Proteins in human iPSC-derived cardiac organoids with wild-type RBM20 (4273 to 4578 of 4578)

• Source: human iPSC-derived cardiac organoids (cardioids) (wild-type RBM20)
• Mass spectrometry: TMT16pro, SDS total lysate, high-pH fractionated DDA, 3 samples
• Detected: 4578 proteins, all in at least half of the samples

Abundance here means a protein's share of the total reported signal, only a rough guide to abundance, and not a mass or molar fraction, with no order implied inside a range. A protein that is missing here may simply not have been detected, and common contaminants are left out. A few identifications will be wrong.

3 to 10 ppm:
• A8MVJ9 Putative histone PARylation factor 1-like
• AACS
• ACOT8
• ADARB1
• ADD2
• AFAP1L1
• AGR2
• AIP
• ALDOB
• ALKBH4
• ALOX5
• AMT
• ANKRD63
• ANKS1A
• APAF1
• APLP2
• APOO
• ARHGEF10L
• ARHGEF16
• ASAP1
• ASNS
• B4GALNT3
• BACH1
• BAG6
• BAZ2B
• BLTP1
• BLVRB
• CALCOCO2
• CAVIN4
• CCDC134
• CCDC59
• CD2BP2
• CD44
• CDAN1
• CDC16
• CDK16
• CERCAM
• CHD9
• CHST3
• CLCN5
• CLSTN1
• CNOT11
• CNOT7
• CNOT9
• COPZ1
• CORO2A
• CRABP1
• CTDP1
• CTTNBP2NL
• CYTH3
• DCAF1
• DENND1A
• DENND4C
• DHRS4
• DMPK
• DOCK9
• DUSP12
• EMC4
• EML2
• ENOSF1
• EP400
• EPHB2
• EPS8L3
• ERP29
• EVI5L
• FAR1
• FBXO21
• FIBP
• GALE
• GALNT11
• GATAD2A
• GFUS
• GGA2
• GIPC1
• GMPPA
• GMPPB
• GRB2
• GSDMA
• GUCY1A2
• HARS2
• HAUS5
• HCN4
• HDAC3
• HEATR3
• HERC1
• HMGCS1
• HRAS
• IDI1
• INPP4A
• INPP5K
• IPO8
• KDM4B
• KLHL26
• KMT2A
• KNOP1
• KPNA4
• LAD1
• LAMC2
• LAMTOR1
• LENG8
• LGALS7
• LIMCH1
• LOX
• LOXL1
• LPCAT2
• LPL
• LRP4
• LRP5
• LSM8
• LUZP1
• LYPLAL1
• MAGEB4
• MARCHF5
• MBTD1
• MCM2
• MED22
• MELTF
• MGRN1
• MKLN1
• MLIP
• MMGT1
• MPP7
• MRPS10
• MRPS12
• MSI1
• MSRA
• MTMR1
• MUC13
• MUL1
• MVD
• MYO7B
• NBEAL2
• NBN
• NCAM2
• NCAPD2
• NCCRP1
• NEFM
• NHERF1
• NIBAN1
• NOL10
• NOL4
• NPEPL1
• NUBPL
• NUDT12
• NUP43
• OAS1
• OGDHL
• OIT3
• OTULINL
• PARP9
• PCDH18
• PGAP6
• PGS1
• PISD
• PLA2G2A
• POLG2
• POPDC2
• POTEI
• PPP3CB
• PROB1
• PRPSAP1
• PTK2
• PTMA
• PTPN12
• PTPRF
• RABGGTB
• RALGAPA2
• RBBP7
• RBPJ
• RCBTB2
• REEP4
• RIPOR1
• RNF14
• RNF170
• RNF228
• RNF7
• RNPC3
• RPUSD3
• RRAGC
• S1PR2
• SCAF1
• SCARF2
• SCD5
• SDK1
• SEC14L1
• SELENOI
• SELENOP
• SEMA3D
• SENP3
• SGCE
• SIAE
• SIN3B
• SLC26A2
• SLC30A6
• SLC7A6
• SMG6
• SMIM13
• SNTB1
• SRR
• SSC5D
• ST6GAL1
• STK38
• STRIP2
• STX1B
• STX8
• SYK
• SYNJ2
• TACC2
• TANC1
• TAOK3
• TARS3
• TCAF1
• TDRKH
• TERF2IP
• TGFB1
• THBS2
• THBS3
• THUMPD1
• TIMM23
• TIMP1
• TLE3
• TMCC3
• TMEM160
• TMEM161A
• TMEM17
• TMEM209
• TMEM223
• TMEM59
• TNKS1BP1
• TOM1
• TRAF6
• TRAPPC10
• TRAPPC2L
• TRAPPC9
• TRIM2
• TRIP4
• TRPM4
• TRUB1
• TSC1
• TSPYL5
• TXNDC12
• TXNDC9
• TYK2
• UBE2L3
• UBE2V1
• UBXN6
• UCHL1
• UGT8
• UNK
• UQCRH
• USF2
• USP19
• VPS28
• VPS51
• WDR36
• WDR77
• WEE1
• ZCCHC9
• ZFP91
• ZNF280C
• ZNF346
• ZNF592
• ZNF598

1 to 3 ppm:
• ANXA10
• ARG1
• ARIH2
• ARSL
• ATG3
• CA9
• CASQ2
• CCPG1
• CHGA
• FBXO28
• GPRC5C
• GREM1
• ITGB1BP2
• LARP4
• LIN28B
• MALT1
• MEGF8
• MFSD5
• MYORG
• NF1
• NLN
• NTMT1
• PDZD8
• POLE3
• PWWP3A
• RHOC
• SETX
• SEZ6L2
• SIRT5
• SLC30A3
• SMAD5
• TJP3
• TMEM51
• TOMM34
• TOR3A
• UGT2B17
• URI1
• VPS72
• VWA5A

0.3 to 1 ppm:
• EIF1B
• OLFM4
• PAK1
• SNRPE